# NADH-quinone oxidoreductase subunit I (nuoI) in Pseudomonas putida [Q88FH0]

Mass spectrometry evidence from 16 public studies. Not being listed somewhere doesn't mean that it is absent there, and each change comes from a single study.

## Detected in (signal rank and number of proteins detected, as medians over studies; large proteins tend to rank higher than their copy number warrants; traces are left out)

- cultured cells; rank 510 of 2000 (16 studies, middle half 440 to 600)

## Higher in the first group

- glucose with acetate vs glucose alone [Pseudomonas putida KT2440 wild-type strain cultures]: 1.5x (n=3)
- acetate vs glucose as sole carbon source [rhamnolipid-producing Pseudomonas putida JAG1 (KT2440 derivative) cells grown in M9 mineral medium]: 2.1x (n=5)

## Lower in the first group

- CRISPRi PP_0368+PP_0812+PP_0815+PP_2136 vs control strain [Pseudomonas putida KT2440 CRISPRi strains engineered for isoprenol production]: 1.6x (n=3)
- CRISPRi PP_0812+PP_2136 vs control strain [Pseudomonas putida KT2440 CRISPRi strains engineered for isoprenol production]: 1.8x (n=3)
- 0.2 mM NaF vs no NaF in crcB deletion [Pseudomonas putida KT2440 cells in early exponential growth]: 1.5x (n=3)